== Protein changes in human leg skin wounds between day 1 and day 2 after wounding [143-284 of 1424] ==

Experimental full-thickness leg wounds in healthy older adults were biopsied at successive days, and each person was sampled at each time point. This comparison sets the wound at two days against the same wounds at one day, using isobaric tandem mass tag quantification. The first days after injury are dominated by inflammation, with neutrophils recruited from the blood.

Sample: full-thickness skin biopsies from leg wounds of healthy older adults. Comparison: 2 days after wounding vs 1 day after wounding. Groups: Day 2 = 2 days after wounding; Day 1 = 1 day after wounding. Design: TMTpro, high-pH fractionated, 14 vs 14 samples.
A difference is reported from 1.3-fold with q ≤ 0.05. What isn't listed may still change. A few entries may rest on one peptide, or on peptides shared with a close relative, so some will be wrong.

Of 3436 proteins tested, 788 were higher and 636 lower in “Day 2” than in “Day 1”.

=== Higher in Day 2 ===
CORO1A (Coronin-1A): 2.9×, 14/14 agree; FCN1 (Ficolin-1): 2.9×, 14/14 agree; NCKAP1L (Nck-associated protein 1-like): 2.8×, 9/9 agree; AZU1 (Azurocidin): 2.7×, 14/14 agree; BPI (Bactericidal permeability-increasing protein): 2.7×, 14/14 agree; SLC16A3 (Monocarboxylate transporter 4): 2.7×, 9/9 agree; ACACB (Acetyl-CoA carboxylase 2): 2.7×, 8/9 agree; XRN1 (5'-3' exoribonuclease 1): 2.6×, 9/9 agree; ITGAM (Integrin alpha-M): 2.6×, 14/14 agree; VNN2 (Pantetheine hydrolase VNN2): 2.6×, 14/14 agree; CRTAC1 (Cartilage acidic protein 1): 2.6×, 13/14 agree; ABCB6 (ATP-binding cassette sub-family B member 6): 2.6×, 9/9 agree; CDA (Cytidine deaminase): 2.6×, 14/14 agree; RHD (Blood group Rh(D) polypeptide): 2.6×, 9/9 agree; LBR (Delta(14)-sterol reductase LBR): 2.5×, 14/14 agree; HBQ1 (Hemoglobin subunit theta-1): 2.5×, 9/9 agree; MYH7 (Myosin-7): 2.5×, 8/9 agree; HBZ (Hemoglobin subunit zeta): 2.5×, 13/14 agree; AMPD3 (AMP deaminase 3): 2.5×, 9/9 agree.
STX11 (Syntaxin-11): 2.5×, 9/9 agree; GPLD1 (Phosphatidylinositol-glycan-specific phospholipase D): 2.5×, 10/10 agree; STOM (Stomatin): 2.5×, 14/14 agree; BIN2 (Bridging integrator 2): 2.5×, 9/9 agree; MMRN1 (Multimerin-1): 2.5×, 14/14 agree; TXLNB (Beta-taxilin): 2.4×, 9/10 agree; FAU (Ubiquitin-like FUBI-ribosomal protein eS30 fusion protein): 2.4×, 9/9 agree; TM9SF2 (Transmembrane 9 superfamily member 2): 2.4×, 14/14 agree; CAT (Catalase): 2.4×, 14/14 agree; MYH16 (Putative uncharacterized protein MYH16): 2.4×, 13/14 agree; RAB27A (Ras-related protein Rab-27A): 2.4×, 9/9 agree; HCK (Tyrosine-protein kinase HCK): 2.4×, 14/14 agree; DAGLB (Diacylglycerol lipase-beta): 2.4×, 10/10 agree; FCGR3A (Low affinity immunoglobulin gamma Fc region receptor III-A): 2.4×, 9/9 agree; APOC1 (Apolipoprotein C-I): 2.4×, 14/14 agree; FGA (Fibrinogen alpha chain): 2.4×, 14/14 agree; RETSAT (All-trans-retinol 13,14-reductase): 2.4×, 14/14 agree; LCP1 (Plastin-2): 2.3×, 14/14 agree; C4BPB (C4b-binding protein beta chain): 2.3×, 14/14 agree.
UQCRQ (Cytochrome b-c1 complex subunit 8): 2.3×, 10/10 agree; RNF123 (E3 ubiquitin-protein ligase RNF123): 2.3×, 9/9 agree; PTPRC (Receptor-type tyrosine-protein phosphatase C): 2.3×, 14/14 agree; VWA1 (von Willebrand factor A domain-containing protein 1): 2.3×, 8/9 agree; ICAM3 (Intercellular adhesion molecule 3): 2.3×, 14/14 agree; APMAP (Adipocyte plasma membrane-associated protein): 2.3×, 14/14 agree; MYO10 (Unconventional myosin-X): 2.3×, 13/14 agree; PALS1 (Protein PALS1): 2.3×, 10/10 agree; CAV2 (Caveolin-2): 2.3×, 7/9 agree; UBAC1 (Ubiquitin-associated domain-containing protein 1): 2.2×, 12/14 agree; DDX21 (Nucleolar RNA helicase 2): 2.2×, 14/14 agree; SYNJ2BP (Synaptojanin-2-binding protein): 2.2×, 10/10 agree; PKLR (Pyruvate kinase PKLR): 2.2×, 10/10 agree; NCF4 (Neutrophil cytosol factor 4): 2.2×, 14/14 agree; MOGS (Mannosyl-oligosaccharide glucosidase): 2.2×, 10/10 agree; PPIF (Peptidyl-prolyl cis-trans isomerase F, mitochondrial): 2.2×, 13/14 agree; PLBD1 (Phospholipase B-like 1): 2.2×, 14/14 agree; RAB3D (Ras-related protein Rab-3D): 2.2×, 14/14 agree; FGB (Fibrinogen beta chain): 2.2×, 14/14 agree.
NCF2 (Neutrophil cytosol factor 2): 2.2×, 14/14 agree; PNP (Purine nucleoside phosphorylase): 2.1×, 14/14 agree; FERMT3 (Fermitin family homolog 3): 2.1×, 14/14 agree; SERPINB10 (Serpin B10): 2.1×, 14/14 agree; PLIN4 (Perilipin-4): 2.1×, 12/14 agree; HBG2 (Hemoglobin subunit gamma-2): 2.1×, 14/14 agree; CHORDC1 (Cysteine and histidine-rich domain-containing protein 1): 2.1×, 9/9 agree; FN1 (Fibronectin): 2.1×, 14/14 agree; OAS3 (2'-5'-oligoadenylate synthase 3): 2.1×, 9/9 agree; PLAUR (Urokinase plasminogen activator surface receptor): 2.1×, 9/9 agree; PGD (6-phosphogluconate dehydrogenase, decarboxylating): 2.1×, 14/14 agree; RPF2 (Ribosome production factor 2 homolog): 2.1×, 8/9 agree; ANKRD44 (Serine/threonine-protein phosphatase 6 regulatory ankyrin repeat subunit B): 2.1×, 9/9 agree; LRRC32 (Transforming growth factor beta activator LRRC32): 2.1×, 9/9 agree.

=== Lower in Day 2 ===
HDGF (Hepatoma-derived growth factor): 2.1×, 14/14 agree; SLC4A2 (Anion exchange protein 2): 2.1×, 10/10 agree; COL3A1 (Collagen alpha-1(III) chain): 2.1×, 13/14 agree; LGALS3 (Galectin-3): 2.1×, 14/14 agree; ENSA (Alpha-endosulfine): 2.1×, 9/9 agree; PMVK (Phosphomevalonate kinase): 2.1×, 14/14 agree; CNN1 (Calponin-1): 2.1×, 14/14 agree; SUMO2 (Small ubiquitin-related modifier 2): 2.1×, 13/14 agree; AKAP17A (A-kinase anchor protein 17A): 2.1×, 10/10 agree; SOD1 (Superoxide dismutase [Cu-Zn]): 2.1×, 14/14 agree; CLEC3B (Tetranectin): 2.1×, 14/14 agree; SMTN (Smoothelin): 2.1×, 14/14 agree; YBX3 (Y-box-binding protein 3): 2.1×, 14/14 agree; AQP5 (Aquaporin-5): 2×, 9/9 agree.
CALML3 (Calmodulin-like protein 3): 2×, 14/14 agree; COL1A2 (Collagen alpha-2(I) chain): 2×, 14/14 agree; CFAP20 (Cilia- and flagella-associated protein 20): 2×, 13/14 agree; TRIR (Telomerase RNA component interacting RNase): 2×, 14/14 agree; H1-0 (Histone H1.0): 2×, 14/14 agree; LGALS7 (Galectin-7): 2×, 14/14 agree; CDC42EP4 (Cdc42 effector protein 4): 2×, 14/14 agree; DPY30 (Protein dpy-30 homolog): 2×, 13/14 agree; COL2A1 (Collagen alpha-1(II) chain): 2×, 13/14 agree; SERPINB5 (Serpin B5): 2×, 14/14 agree; TCEA1 (Transcription elongation factor A protein 1): 2×, 14/14 agree; SRSF6 (Serine/arginine-rich splicing factor 6): 2×, 14/14 agree; LMOD1 (Leiomodin-1): 2×, 12/14 agree; CST6 (Cystatin-M): 2×, 14/14 agree.
ZC3H14 (Zinc finger CCCH domain-containing protein 14): 2×, 9/9 agree; METTL16 (RNA N(6)-adenosine-methyltransferase METTL16): 2×, 10/10 agree; ADIPOQ (Adiponectin): 2×, 14/14 agree; SYNPO2 (Synaptopodin-2): 2×, 14/14 agree; CAST (Calpastatin): 2×, 14/14 agree; CIRBP (Cold-inducible RNA-binding protein): 2×, 13/14 agree; P3H3 (Prolyl 3-hydroxylase 3): 2×, 9/9 agree; PDAP1 (28 kDa heat- and acid-stable phosphoprotein): 2×, 14/14 agree; FUS (RNA-binding protein FUS): 2×, 14/14 agree; CYCS (Cytochrome c): 2×, 14/14 agree; MXRA7 (Matrix-remodeling-associated protein 7): 2×, 14/14 agree; RBMXL1 (RNA binding motif protein, X-linked-like-1): 2×, 9/10 agree; PRELP (Prolargin): 2×, 14/14 agree; ATP5F1E (ATP synthase F(1) complex subunit epsilon, mitochondrial): 2×, 14/14 agree.
PIR (Pirin): 2×, 8/9 agree; CKB (Creatine kinase B-type): 2×, 14/14 agree; ARPC5L (Actin-related protein 2/3 complex subunit 5-like protein): 2×, 14/14 agree; SOD3 (Extracellular superoxide dismutase [Cu-Zn]): 2×, 14/14 agree; CTNNBIP1 (Beta-catenin-interacting protein 1): 2×, 11/14 agree; HSPB1 (Heat shock protein beta-1): 1.9×, 14/14 agree; LOX (Protein-lysine 6-oxidase): 1.9×, 14/14 agree; CLTB (Clathrin light chain B): 1.9×, 13/14 agree; WASHC2C (WASH complex subunit 2C): 1.9×, 9/9 agree; TAGLN (Transgelin): 1.9×, 13/14 agree; ATP6V1G1 (V-type proton ATPase subunit G 1): 1.9×, 14/14 agree; TPM2 (Tropomyosin beta chain): 1.9×, 12/14 agree; MEPCE (7SK snRNA methylphosphate capping enzyme): 1.9×, 14/14 agree; COL5A2 (Collagen alpha-2(V) chain): 1.9×, 10/10 agree.
AKAP12 (A-kinase anchor protein 12): 1.9×, 14/14 agree; NENF (Neudesin): 1.9×, 14/14 agree; H1-1 (Histone H1.1): 1.9×, 10/10 agree; WFDC12 (WAP four-disulfide core domain protein 12): 1.9×, 14/14 agree; CWC15 (Spliceosome-associated protein CWC15 homolog): 1.9×, 14/14 agree; CCN5 (CCN family member 5): 1.9×, 14/14 agree; HINT1 (Adenosine 5'-monophosphoramidase HINT1): 1.9×, 14/14 agree; PCOLCE (Procollagen C-endopeptidase enhancer 1): 1.9×, 14/14 agree; CSRP2 (Cysteine and glycine-rich protein 2): 1.9×, 13/14 agree; SUMO4 (Small ubiquitin-related modifier 4): 1.9×, 14/14 agree; COL16A1 (Collagen alpha-1(XVI) chain): 1.9×, 10/10 agree; ABI3BP (Target of Nesh-SH3): 1.9×, 14/14 agree; PDLIM4 (PDZ and LIM domain protein 4): 1.9×, 14/14 agree; MAP4 (Microtubule-associated protein 4): 1.9×, 14/14 agree.
TAX1BP3 (Tax1-binding protein 3): 1.9×, 14/14 agree.